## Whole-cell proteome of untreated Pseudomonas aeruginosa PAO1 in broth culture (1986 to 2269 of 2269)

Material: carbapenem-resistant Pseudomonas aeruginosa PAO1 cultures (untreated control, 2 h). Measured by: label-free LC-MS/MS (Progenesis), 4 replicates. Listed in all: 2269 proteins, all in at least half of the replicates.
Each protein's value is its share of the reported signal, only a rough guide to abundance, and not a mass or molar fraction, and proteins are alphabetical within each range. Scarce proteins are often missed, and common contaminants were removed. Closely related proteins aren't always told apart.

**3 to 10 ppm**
UPF0301 protein AlgH (algH); AMB antimetabolite synthetase AmbB (ambB); Undecaprenyl phosphate-alpha-4-amino-4-deoxy-L-arabinose arabinosyl transferase (arnT); Chloramphenicol acetyltransferase (cat); Divalent cation transporter CmaX (cmaX); Precorrin-6Y C(5,15)-methyltransferase [decarboxylating] (cobL); C4-dicarboxylate transport protein 2 (dctA2); tRNA-dihydrouridine(20/20a) synthase (dusA); Flagellum-specific ATP synthase (fliI); Cell division protein FtsQ (ftsQ); Bifunctional glutamine synthetase adenylyltransferase/adenylyl-removing enzyme (glnE); Glycerol kinase 1 (glpK1); Imidazolonepropionase (hutI); tRNA uridine 5-carboxymethylaminomethyl modification enzyme MnmG (mnmG); Dihydro-heme d1 dehydrogenase (nirN); Nitrous-oxide reductase (nosZ); probable gamma-glutamyltranspeptidase (PA0164); hypothetical protein (PA0170); probable transcriptional regulator (PA0217); hypothetical protein (PA0267); conserved hypothetical protein (PA0269); transcriptional regulator AguR (PA0294); phosphoenolpyruvate-protein phosphotransferase PtsP (PA0337); hypothetical protein (PA0365); two-component sensor CreC (PA0464); heme d1 biosynthesis protein NirJ (PA0511); transcriptional regulator PhhR (PA0873).
probable transcriptional regulator (PA0876); probable short-chain dehydrogenase (PA1023); rRNA methyltransferase (PA1161); PA1165; probable membrane-bound lytic murein transglycolase A (PA1222); conserved hypothetical protein (PA1274); PA1460; conserved hypothetical protein (PA1640); PA1665; conserved hypothetical protein (PA1729); probable acyl-CoA thiolase (PA1736); para-aminobenzoate synthase component I (PA1758); ECF sigma factor SigX (PA1776); PA1809; hypothetical protein (PA1892); PA2240; probable two-component response regulator (PA2572); conserved hypothetical protein (PA2625); conserved hypothetical protein (PA2682); hypothetical protein (PA2756); diguanylate cyclase with a self-blocked I-site, Dcsbis (PA2771); probable glutathione S-transferase (PA2821); hypothetical protein (PA2842); hypothetical protein (PA2872); geranyl-CoA carboxylase, alpha-subunit (biotin-containing) (PA2891); probable oxidoreductase (PA2906); probable short-chain dehydrogenase (PA2918).
hypothetical protein (PA2927); conserved hypothetical protein (PA2963); transcription-repair coupling protein Mfd (PA3002); hypothetical protein (PA3052); hypothetical protein (PA3074); probable transcriptional regulator (PA3122); probable transcriptional regulator (PA3135); probable permease of ABC sugar transporter (PA3189); probable hydrolase (PA3226); hypothetical protein (PA3340); hypothetical protein (PA3354); probable metal-transporting P-type ATPase (PA3690); hypothetical protein (PA3765); two-component sensor NarX (PA3878); thiamine monophosphate kinase (PA4051); hypothetical protein (PA4182); probable chemotaxis transducer (PA4290); Tripeptide-binding protein (PA4497); hypothetical protein (PA4579); hypothetical protein (PA4607); Cyclic diguanosine monophosphate-binding protein PA4608 (PA4608); DNA repair protein RecN (PA4763); hypothetical protein (PA4788); hypothetical protein (PA4795); nitrate-inducible formate dehydrogenase, beta subunit (PA4811); probable aldehyde dehydrogenase (PA4899); probable chemotaxis transducer (PA4915).
hypothetical protein (PA4918); de-N-acetylase involved in persistence, DnpA (PA5002); probable permease of ABC transporter (PA5075); probable short-chain dehydrogenase (PA5150); probable iron-containing alcohol dehydrogenase (PA5186); probable 3-hydroxyacyl-CoA dehydrogenase (PA5188); PA5291; ABC subunit of A-band LPS efflux transporter (PA5450); hypothetical protein (PA5472); hypothetical protein (PA5506); Glutamylpolyamine synthetase homologue (PA5508); probable aminotransferase (PA5523); PKHD-type hydroxylase PiuC (piuC); Peptidyl-tRNA hydrolase (pth); HTH-type transcriptional regulator PtxS (ptxS); Serine/threonine transporter SstT (sstT); Sec-independent protein translocase protein TatB (tatB); Toxin Tse2 (tse2); Type VI secretion system component TssM1 (tssM1); Urease accessory protein UreG (ureG); Probable biofilm formation methyltransferase WspC (wspC); Type II secretion system protein F (xcpS).

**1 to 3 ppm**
Leucyl/phenylalanyl-tRNA--protein transferase (aat); Aliphatic amidase (amiE); HTH-type transcriptional activator AmpR (ampR); Serralysin (aprA); Arginine--pyruvate transaminase AruH (aruH); ATP-dependent dethiobiotin synthetase BioD (bioD); Sensor protein kinase CarS (carS); Cobalamin biosynthesis protein CobD (cobD).
Diguanylate cyclase DgcP (dgcP); Deoxyguanosinetriphosphate triphosphohydrolase-like protein (dgt2); Protein-arginine rhamnosyltransferase (earP); Functional amyloid transporter FapF (fapF); Catalase (katB); GTP 3',8-cyclase 2 (moaA2); Biosynthetic peptidoglycan transglycosylase (mtgA); Siroheme decarboxylase NirH subunit (nirH).
NADH-quinone oxidoreductase subunit M (nuoM); probable transcriptional regulator (PA0048); serine/threonine protein kinase PpkA (PA0074); PA0081; PA0088; hypothetical protein (PA0144); probable transcriptional regulator (PA0236); hypothetical protein (PA0339).
hypothetical protein (PA0343); hypothetical protein (PA0360); probable methylesterase (PA0414); hypothetical protein (PA0418); hypothetical protein (PA0495); probable transcriptional regulator (PA0535); hypothetical protein (PA0540); conserved hypothetical protein (PA0550).
probable amidase (PA0704); cis-aconitate porin OpdH (PA0755); conserved hypothetical protein (PA0834); sensor/response regulator hybrid (PA0928); Histidine phosphotransfer protein HptA (PA0991); conserved hypothetical protein (PA1050); conserved hypothetical protein (PA1052); hypothetical protein (PA1110).
glutathione-regulated potassium-efflux system protein KefB (PA1207); hypothetical protein (PA1216); hypothetical protein (PA1280); probable transcriptional regulator (PA1283); conserved hypothetical protein (PA1307); probable protease (PA1327); probable oxidoreductase (PA1334); hypothetical protein (PA1367).
probable transcriptional regulator (PA1413); hypothetical protein (PA1604); conserved hypothetical protein (PA1616); two-component response regulator KdpE (PA1637); hypothetical protein (PA1645); hypothetical protein (PA1652); PA1662; conserved hypothetical protein (PA1675).
hypothetical protein (PA1679); hypothetical protein (PA1788); two-component sensor, ParS (PA1798); hypothetical protein (PA1831); hypothetical protein (PA1966); conserved hypothetical protein (PA2004); PA2082; hypothetical protein (PA2171).
conserved hypothetical protein (PA2190); conserved hypothetical protein (PA2430); hypothetical protein (PA2448); probable cytochrome P450 (PA2475); transcriptional regulator MexT (PA2492); probable oxidoreductase (PA2535); probable AMP-binding enzyme (PA2557); hypothetical protein (PA2560).
hypothetical protein (PA2660); probable quinone oxidoreductase (PA2680); hypothetical protein (PA2724); probable hydrolase (PA2745); probable transcriptional regulator (PA2802); two-component response regulator, CopR (PA2809); hypothetical protein (PA2958); type 4 fimbrial biogenesis protein PilZ (PA2960).
lipoprotein localization protein LolE (PA2988); hypothetical protein (PA2989); hypothetical protein (PA3054); probable transcriptional regulator (PA3124); conserved hypothetical protein (PA3198); probable permease of ABC transporter (PA3211); conserved hypothetical protein (PA3230); probable ATP-dependent helicase (PA3297).
hypothetical protein (PA3301); ATP-dependent DNA helicase RecQ (PA3344); Putative aldolase class 2 protein PA3430 (PA3430); probable acetyltransferase (PA3460); single-stranded-DNA-specific exonuclease RecJ (PA3725); hypothetical protein (PA3728); probable transferase (PA3853); probable metal transporting P-type ATPase (PA3920).
probable transcriptional regulator (PA3932); hypothetical protein (PA4041); hypothetical protein (PA4155); probable transcriptional regulator (PA4174); sarcosine oxidation and utilization regulator SouR (PA4184); probable major facilitator superfamily (MFS) transporter (PA4233); hypothetical protein (PA4320); hypothetical protein (PA4323).
probable enoyl-CoA hydratase/isomerase (PA4330); soluble and membrane-bound lytic transglycosylases (PA4444); probable permease of ABC transporter (PA4455); hypothetical protein (PA4476); conserved hypothetical protein (PA4486); Uncharacterized protein PA4490 (PA4490); dipeptide ABC transporter permease DppC (PA4504); type 4 fimbrial biogenesis protein PilV (PA4551).
type 4 fimbrial biogenesis protein PilW (PA4552); probable c-type cytochrome (PA4619); conserved hypothetical protein (PA4780); probable transcriptional regulator (PA4784); selenocysteine-specific elongation factor (PA4807); arylamine N-acetyltransferase (PA4827); conserved hypothetical protein (PA4924); UPF0313 protein PA4928 (PA4928).
conserved hypothetical protein (PA5022); poly(3-hydroxyalkanoic acid) synthase 2 (PA5058); PA5103; hypothetical protein (PA5109); probable permease of ABC transporter (PA5154); probable acyl-CoA dehydrogenase (PA5187); UPF0178 protein PA5247 (PA5247); probable hydrolase (PA5281).
ATP-dependent DNA helicase RecG (PA5345); conserved hypothetical protein (PA5433); probable transcriptional regulator (PA5437); phosphomannose isomerase/GDP-mannose WbpW (PA5452); conserved hypothetical protein (PA5519); Pseudomonas imipenem beta-lactamase PIB-1 (PA5542); 2-dehydropantoate 2-reductase (panE); Coenzyme PQQ synthesis protein B (pqqB).
L-ornithine N(5)-monooxygenase (pvdA); Peptidoglycan muramidase Tse3 (tse3); Immune protein Tsi1 (tsi1); Flavin prenyltransferase UbiX (ubiX); Tyrosine recombinase XerC (xerC).

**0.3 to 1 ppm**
ATP-dependent Clp protease adapter protein ClpS (clpS); Glycine betaine monooxygenase oxygenase subunit (gbcA); Hemin import ATP-binding protein HmuV (hmuV); Molybdenum cofactor guanylyltransferase (mobA); Na(+)/H(+) antiporter NhaB (nhaB); Siroheme decarboxylase NirG subunit (nirG); Uncharacterized protein PA0049 (PA0049); Resistance-Nodulation-Cell Division (RND) triclosan efflux transporter, TriC (PA0158); probable transcriptional regulator (PA0233); hypothetical protein (PA0855); hypothetical protein (PA1045); probable 2-hydroxyacid dehydrogenase (PA1296); hypothetical protein (PA1408); PA1422; conserved hypothetical protein (PA1451); hypothetical protein (PA1680); probable transcriptional regulator (PA1738); probable transcriptional regulator (PA1853); probable decarboxylase (PA2035); probable transcriptional regulator (PA2123); L-asparaginase I (PA2253); PA2559.1; conserved hypothetical protein (PA2599).
hypothetical protein (PA3091); hypothetical protein (PA3322); hypothetical protein (PA3342); two-component response regulator (PA3346); conserved hypothetical protein (PA3461); probable transcriptional regulator (PA3711); Cyclic di-GMP phosphodiesterase PA4108 (PA4108); probable protease (PA4171); conserved hypothetical protein (PA4188); PA4367; transcriptional regulator RtcR (PA4581); hypothetical protein (PA4877); Amino acid binding protein (PA4913); probable ATP-binding/permease fusion ABC transporter (PA5231); hypothetical protein (PA5299); hypothetical protein (PA5466); UvrABC system protein C (uvrC).